## Escherichia coli ybfF, Esterase YbfF

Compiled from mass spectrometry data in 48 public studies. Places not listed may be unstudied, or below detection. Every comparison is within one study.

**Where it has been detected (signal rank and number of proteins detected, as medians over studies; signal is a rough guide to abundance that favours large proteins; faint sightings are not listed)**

- cultured cells (Escherichia coli with Piromyces finnis)	no. 750 of 1600 (1 study)
- cultured cells	no. 930 of 1900 (45 studies, middle half 770 to 1100)
- cultured cells (Escherichia coli with Escherichia virus T7)	no. 1200 of 2700 (1 study)
- cultured cells (Escherichia coli with Escherichia phage hildybeyeler)	no. 1100 of 2400 (1 study)
- biofilm	no. 1200 of 2400 (1 study)

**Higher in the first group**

- evolved K4Me2 vs K4e parental strain, in engineered formatotrophic Escherichia coli K4 strains: 2.2x (n=3)
- stationary phase (22 h) vs exponential phase (3 h), in Escherichia coli BLR(DE3) cells grown in Luria Bertani broth: 3.4x (n=5)

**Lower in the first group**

- nitroxoline-resistant mutant M10 vs wild type, in Escherichia coli ATCC 25922 grown to early stationary phase in Mueller-Hinton broth: 1.8x (n=4)